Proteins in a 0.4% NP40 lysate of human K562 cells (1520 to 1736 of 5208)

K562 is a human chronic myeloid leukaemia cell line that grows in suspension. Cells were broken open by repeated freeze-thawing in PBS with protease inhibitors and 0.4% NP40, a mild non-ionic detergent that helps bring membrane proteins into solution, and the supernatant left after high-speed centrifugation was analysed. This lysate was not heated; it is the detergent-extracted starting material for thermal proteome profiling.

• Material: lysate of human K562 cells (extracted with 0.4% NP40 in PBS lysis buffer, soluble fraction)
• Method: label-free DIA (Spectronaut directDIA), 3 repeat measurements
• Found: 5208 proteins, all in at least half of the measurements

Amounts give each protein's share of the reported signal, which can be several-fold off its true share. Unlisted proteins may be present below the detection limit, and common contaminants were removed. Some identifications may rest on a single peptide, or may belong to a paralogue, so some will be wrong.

1520. PSMD4 (26S proteasome non-ATPase regulatory subunit 4) — 0.011%
1521. HSD17B4 (Peroxisomal multifunctional enzyme type 2) — 0.011%
1522. SLC25A24 (Mitochondrial adenyl nucleotide antiporter SLC25A24) — 0.011%
1523. PRRC2A (Protein PRRC2A) — 0.011%
1524. CASP6 (Caspase-6) — 0.011%
1525. PBDC1 (Protein PBDC1) — 0.011%
1526. NUDT4B (Diphosphoinositol polyphosphate phosphohydrolase NUDT4B) — 0.011%
1527. EPB41L2 (Band 4.1-like protein 2) — 0.011%
1528. MRPL37 (Large ribosomal subunit protein mL37) — 0.011%
1529. LRBA (Lipopolysaccharide-responsive and beige-like anchor protein) — 0.011%
1530. SPN (Leukosialin) — 0.011%
1531. MANF (Mesencephalic astrocyte-derived neurotrophic factor) — 0.011%
1532. CHMP1A (Charged multivesicular body protein 1a) — 0.011%
1533. RPIA (Ribose-5-phosphate isomerase) — 0.011%
1534. RPL34 (Large ribosomal subunit protein eL34) — 0.011%
1535. OSGEP (tRNA N6-adenosine threonylcarbamoyltransferase) — 0.011%
1536. TOMM5 (Mitochondrial import receptor subunit TOM5 homolog) — 0.011%
1537. HNRNPUL1 (Heterogeneous nuclear ribonucleoprotein U-like protein 1) — 0.011%
1538. ACSM3 (Acyl-coenzyme A synthetase ACSM3, mitochondrial) — 0.011%
1539. MRPS18B (Small ribosomal subunit protein mS40) — 0.011%
1540. RAE1 (mRNA export factor RAE1) — 0.011%
1541. GHITM (Growth hormone-inducible transmembrane protein) — 0.011%
1542. RAP1A (Ras-related protein Rap-1A) — 0.011%
1543. ACOT13 (Acyl-coenzyme A thioesterase 13) — 0.011%
1544. ARID3A (AT-rich interactive domain-containing protein 3A) — 0.011%
1545. ARHGAP1 (Rho GTPase-activating protein 1) — 0.011%
1546. RSU1 (Ras suppressor protein 1) — 0.011%
1547. DPP7 (Dipeptidyl peptidase 2) — 0.011%
1548. S100A6 (Protein S100-A6) — 0.011%
1549. SYPL1 (Synaptophysin-like protein 1) — 0.011%
1550. XPO7 (Exportin-7) — 0.011%
1551. MRPS23 (Small ribosomal subunit protein mS23) — 0.011%
1552. TBCD (Tubulin-specific chaperone D) — 0.011%
1553. SYNGR2 (Synaptogyrin-2) — 0.011%
1554. UBAP2 (Ubiquitin-associated protein 2) — 0.011%
1555. PPME1 (Protein phosphatase methylesterase 1) — 0.011%
1556. H2BC11/H2BC17/H2BC3/… (Histone H2B type 1-J) — 0.011%
1557. CLIC4 (Chloride intracellular channel protein 4) — 0.011%
1558. FOXK1 (Forkhead box protein K1) — 0.011%
1559. MRPL10 (Large ribosomal subunit protein uL10m) — 0.011%
1560. ELAC2 (Zinc phosphodiesterase ELAC protein 2) — 0.011%
1561. ZC3H15 (Zinc finger CCCH domain-containing protein 15) — 0.011%
1562. NADK2 (NAD kinase 2, mitochondrial) — 0.011%
1563. CHD4 (Chromodomain-helicase-DNA-binding protein 4) — 0.011%
1564. TMT1A (Thiol S-methyltransferase TMT1A) — 0.011%
1565. EPB41 (Protein 4.1) — 0.011%
1566. RNF114 (E3 ubiquitin-protein ligase RNF114) — 0.011%
1567. PREP (Prolyl endopeptidase) — 0.011%
1568. DDX19A (ATP-dependent RNA helicase DDX19A) — 0.011%
1569. NUP88 (Nuclear pore complex protein Nup88) — 0.011%
1570. HNRNPH2 (Heterogeneous nuclear ribonucleoprotein H2) — 0.011%
1571. MOB4 (MOB-like protein phocein) — 0.011%
1572. ATP5F1E/ATP5F1EP2 (ATP synthase F(1) complex subunit epsilon, mitochondrial) — 0.011%
1573. NUDT21 (Cleavage and polyadenylation specificity factor subunit 5) — 0.011%
1574. COPS2 (COP9 signalosome complex subunit 2) — 0.011%
1575. CRTAP (Cartilage-associated protein) — 0.011%
1576. RENBP (N-acylglucosamine 2-epimerase) — 0.011%
1577. KCMF1 (E3 ubiquitin-protein ligase KCMF1) — 0.011%
1578. PTPN1 (Tyrosine-protein phosphatase non-receptor type 1) — 0.011%
1579. HIKESHI (Protein Hikeshi) — 0.01%
1580. ME2 (NAD-dependent malic enzyme, mitochondrial) — 0.01%
1581. WRNIP1 (ATPase WRNIP1) — 0.01%
1582. MRPL24 (Large ribosomal subunit protein uL24m) — 0.01%
1583. ACTR1B (Beta-centractin) — 0.01%
1584. POLR1C (DNA-directed RNA polymerases I and III subunit RPAC1) — 0.01%
1585. KLC4 (Kinesin light chain 4) — 0.01%
1586. HMGA1 (High mobility group protein HMG-I/HMG-Y) — 0.01%
1587. KPNA6 (Importin subunit alpha-7) — 0.01%
1588. LACTB2 (Endoribonuclease LACTB2) — 0.01%
1589. KLC2 (Kinesin light chain 2) — 0.01%
1590. GTPBP4 (GTP-binding protein 4) — 0.01%
1591. UBR7 (Putative E3 ubiquitin-protein ligase UBR7) — 0.01%
1592. MRPS26 (Small ribosomal subunit protein mS26) — 0.01%
1593. BTF3 (Transcription factor BTF3) — 0.01%
1594. SMARCE1 (SWI/SNF-related matrix-associated actin-dependent regulator of chromatin subfamily E member 1) — 0.01%
1595. BCAS2 (Pre-mRNA-splicing factor SPF27) — 0.01%
1596. SH3GL1 (Endophilin-A2) — 0.01%
1597. LAMTOR3 (Ragulator complex protein LAMTOR3) — 0.01%
1598. TMCO1 (Calcium load-activated calcium channel) — 0.01%
1599. HEBP2 (Heme-binding protein 2) — 0.01%
1600. REEP5 (Receptor expression-enhancing protein 5) — 0.01%
1601. CPSF3 (Cleavage and polyadenylation specificity factor subunit 3) — 0.01%
1602. ELP1 (Elongator complex protein 1) — 0.01%
1603. NOP2 (28S rRNA (cytosine(4447)-C(5))-methyltransferase) — 0.01%
1604. CPNE1 (Copine-1) — 0.01%
1605. GFUS (GDP-L-fucose synthase) — 0.01%
1606. LZIC (Protein LZIC) — 0.01%
1607. PAPSS1 (Bifunctional 3'-phosphoadenosine 5'-phosphosulfate synthase 1) — 0.01%
1608. SLC37A4 (Glucose-6-phosphate exchanger SLC37A4) — 0.01%
1609. PRKRA (Interferon-inducible double-stranded RNA-dependent protein kinase activator A) — 0.01%
1610. MBNL1 (Muscleblind-like protein 1) — 0.01%
1611. OSBP (Oxysterol-binding protein 1) — 0.01%
1612. ERAP1 (Endoplasmic reticulum aminopeptidase 1) — 0.01%
1613. HP1BP3 (Heterochromatin protein 1-binding protein 3) — 0.01%
1614. COPS3 (COP9 signalosome complex subunit 3) — 0.01%
1615. PTPN11 (Tyrosine-protein phosphatase non-receptor type 11) — 0.01%
1616. AUP1 (Lipid droplet-regulating VLDL assembly factor AUP1) — 0.01%
1617. TBC1D15 (TBC1 domain family member 15) — 0.01%
1618. TOR1AIP1 (Torsin-1A-interacting protein 1) — 0.01%
1619. RBM14 (RNA-binding protein 14) — 0.01%
1620. ANXA4 (Annexin A4) — 0.01%
1621. CNPY3 (Protein canopy homolog 3) — 0.01%
1622. SAFB2 (Scaffold attachment factor B2) — 0.01%
1623. HMGN5 (High mobility group nucleosome-binding domain-containing protein 5) — 0.01%
1624. PCYOX1 (Prenylcysteine oxidase 1) — 0.01%
1625. LAMTOR1 (Ragulator complex protein LAMTOR1) — 0.01%
1626. SCARB2 (Lysosome membrane protein 2) — 0.01%
1627. TM9SF2 (Transmembrane 9 superfamily member 2) — 0.01%
1628. ME1 (NADP-dependent malic enzyme) — 0.01%
1629. COASY (Bifunctional coenzyme A synthase) — 0.01%
1630. PIH1D1 (PIH1 domain-containing protein 1) — 0.01%
1631. GALNT2 (Polypeptide N-acetylgalactosaminyltransferase 2) — 0.01%
1632. COPS5 (COP9 signalosome complex subunit 5) — 0.01%
1633. HSDL2 (Hydroxysteroid dehydrogenase-like protein 2) — 0.01%
1634. RPS6KA3 (Ribosomal protein S6 kinase alpha-3) — 0.01%
1635. CLPP (ATP-dependent Clp protease proteolytic subunit, mitochondrial) — 0.01%
1636. AMDHD2 (N-acetylglucosamine-6-phosphate deacetylase) — 0.01%
1637. UGDH (UDP-glucose 6-dehydrogenase) — 0.01%
1638. VAMP7 (Vesicle-associated membrane protein 7) — 0.01%
1639. TBL2 (Transducin beta-like protein 2) — 0.01%
1640. VPS28 (Vacuolar protein sorting-associated protein 28 homolog) — 0.01%
1641. VRK1 (Serine/threonine-protein kinase VRK1) — 0.01%
1642. PIN4 (Peptidyl-prolyl cis-trans isomerase NIMA-interacting 4) — 0.0099%
1643. HSD17B12 (Very-long-chain 3-oxoacyl-CoA reductase) — 0.0099%
1644. PDCD4 (Programmed cell death protein 4) — 0.0099%
1645. CPT2 (Carnitine O-palmitoyltransferase 2, mitochondrial) — 0.0099%
1646. PDLIM5 (PDZ and LIM domain protein 5) — 0.0099%
1647. RIDA (2-iminobutanoate/2-iminopropanoate deaminase) — 0.0099%
1648. ARHGEF1 (Rho guanine nucleotide exchange factor 1) — 0.0099%
1649. FAHD2A (Oxaloacetate tautomerase FAHD2A, mitochondrial) — 0.0099%
1650. FAM184B (Protein FAM184B) — 0.0099%
1651. APOL4 (Apolipoprotein L4) — 0.0099%
1652. PITRM1 (Presequence protease, mitochondrial) — 0.0099%
1653. CNOT1 (CCR4-NOT transcription complex subunit 1) — 0.0099%
1654. GCSH (Glycine cleavage system H protein, mitochondrial) — 0.0098%
1655. THOC6 (THO complex subunit 6) — 0.0098%
1656. NELFB (Negative elongation factor B) — 0.0098%
1657. TIMM22 (Mitochondrial import inner membrane translocase subunit Tim22) — 0.0098%
1658. IDI1 (Isopentenyl-diphosphate Delta-isomerase 1) — 0.0098%
1659. TMED2 (Transmembrane emp24 domain-containing protein 2) — 0.0098%
1660. ALG5 (Dolichyl-phosphate beta-glucosyltransferase) — 0.0098%
1661. TMOD3 (Tropomodulin-3) — 0.0098%
1662. TXNDC12 (Thioredoxin domain-containing protein 12) — 0.0098%
1663. EEF1A2 (Elongation factor 1-alpha 2) — 0.0098%
1664. CDC5L (Cell division cycle 5-like protein) — 0.0098%
1665. ARL2BP (ADP-ribosylation factor-like protein 2-binding protein) — 0.0098%
1666. PSPH (Phosphoserine phosphatase) — 0.0098%
1667. PTER (N-acetyltaurine hydrolase) — 0.0098%
1668. NDUFAF2 (NADH dehydrogenase [ubiquinone] 1 alpha subcomplex assembly factor 2) — 0.0097%
1669. OGDH (2-oxoglutarate dehydrogenase complex component E1) — 0.0097%
1670. PFDN4 (Prefoldin subunit 4) — 0.0097%
1671. NUP205 (Nuclear pore complex protein Nup205) — 0.0097%
1672. DYNC1LI2 (Cytoplasmic dynein 1 light intermediate chain 2) — 0.0097%
1673. EXOC5 (Exocyst complex component 5) — 0.0097%
1674. IDH3G (Isocitrate dehydrogenase [NAD] subunit gamma, mitochondrial) — 0.0097%
1675. GMPR (GMP reductase 1) — 0.0097%
1676. LSM6 (U6 snRNA-associated Sm-like protein LSm6) — 0.0096%
1677. EMC6 (ER membrane protein complex subunit 6) — 0.0096%
1678. SYMPK (Symplekin) — 0.0096%
1679. CPSF7 (Cleavage and polyadenylation specificity factor subunit 7) — 0.0096%
1680. LSM14A (Protein LSM14 homolog A) — 0.0096%
1681. MPST (3-mercaptopyruvate sulfurtransferase) — 0.0096%
1682. U2AF1 (Splicing factor U2AF 35 kDa subunit) — 0.0096%
1683. CT45A10/CT45A8/CT45A9/… (Cancer/testis antigen family 45 member A10) — 0.0096%
1684. PTMS (Parathymosin) — 0.0096%
1685. WDR5 (WD repeat-containing protein 5) — 0.0096%
1686. NUCB2 (Nucleobindin-2) — 0.0096%
1687. CD2BP2 (CD2 antigen cytoplasmic tail-binding protein 2) — 0.0096%
1688. CISD1 (CDGSH iron-sulfur domain-containing protein 1) — 0.0096%
1689. DUS3L (tRNA-dihydrouridine(47) synthase [NAD(P)(+)]-like) — 0.0096%
1690. ACYP1 (Acylphosphatase-1) — 0.0095%
1691. RBM17 (Splicing factor 45) — 0.0095%
1692. SRPK1 (SRSF protein kinase 1) — 0.0095%
1693. YKT6 (Synaptobrevin homolog YKT6) — 0.0095%
1694. TWF2 (Twinfilin-2) — 0.0095%
1695. AMPD2 (AMP deaminase 2) — 0.0095%
1696. HNRNPA0 (Heterogeneous nuclear ribonucleoprotein A0) — 0.0095%
1697. GOLGB1 (Golgin subfamily B member 1) — 0.0095%
1698. ECPAS (Proteasome adapter and scaffold protein ECM29) — 0.0094%
1699. NCBP2 (Nuclear cap-binding protein subunit 2) — 0.0094%
1700. CMC1 (COX assembly mitochondrial protein homolog) — 0.0094%
1701. TIMM8A (Mitochondrial import inner membrane translocase subunit Tim8 A) — 0.0094%
1702. OTUD6B (Deubiquitinase OTUD6B) — 0.0094%
1703. EPS15L1 (Epidermal growth factor receptor substrate 15-like 1) — 0.0094%
1704. HPF1 (Histone PARylation factor 1) — 0.0094%
1705. POLE3 (DNA polymerase epsilon subunit 3) — 0.0094%
1706. HBQ1 (Hemoglobin subunit theta-1) — 0.0094%
1707. TMEM123 (Porimin) — 0.0094%
1708. RHAG (Ammonium transporter Rh type A) — 0.0094%
1709. PAPOLA (Poly(A) polymerase alpha) — 0.0094%
1710. TMEM205 (Transmembrane protein 205) — 0.0094%
1711. PDHX (Pyruvate dehydrogenase protein X component, mitochondrial) — 0.0094%
1712. NCLN (BOS complex subunit NCLN) — 0.0094%
1713. THYN1 (Thymocyte nuclear protein 1) — 0.0094%
1714. ATG3 (Ubiquitin-like-conjugating enzyme ATG3) — 0.0094%
1715. NARS2 (Asparaginyl-tRNA synthetase) — 0.0093%
1716. SPAG17 (Sperm-associated antigen 17) — 0.0093%
1717. EXOSC1 (Exosome complex component CSL4) — 0.0093%
1718. ACOT9 (Acyl-coenzyme A thioesterase 9, mitochondrial) — 0.0093%
1719. SF3B5 (Splicing factor 3B subunit 5) — 0.0093%
1720. EIF1 (Eukaryotic translation initiation factor 1) — 0.0093%
1721. TTC1 (Tetratricopeptide repeat protein 1) — 0.0093%
1722. ECI2 (Enoyl-CoA delta isomerase 2) — 0.0093%
1723. CUL3 (Cullin-3) — 0.0093%
1724. PPP6R3 (Serine/threonine-protein phosphatase 6 regulatory subunit 3) — 0.0093%
1725. RANBP3 (Ran-binding protein 3) — 0.0093%
1726. PDS5A (Sister chromatid cohesion protein PDS5 homolog A) — 0.0093%
1727. MRPL47 (Large ribosomal subunit protein uL29m) — 0.0092%
1728. CAPG (Macrophage-capping protein) — 0.0092%
1729. MACROD1 (ADP-ribose glycohydrolase MACROD1) — 0.0092%
1730. RBMX (RNA-binding motif protein, X chromosome) — 0.0092%
1731. EML4 (Echinoderm microtubule-associated protein-like 4) — 0.0092%
1732. UBAP2L (Ubiquitin-associated protein 2-like) — 0.0092%
1733. NRDC (Nardilysin) — 0.0092%
1734. DHX29 (ATP-dependent RNA helicase DHX29) — 0.0092%
1735. HIBADH (3-hydroxyisobutyrate dehydrogenase, mitochondrial) — 0.0092%
1736. ATOX1 (Copper transport protein ATOX1) — 0.0092%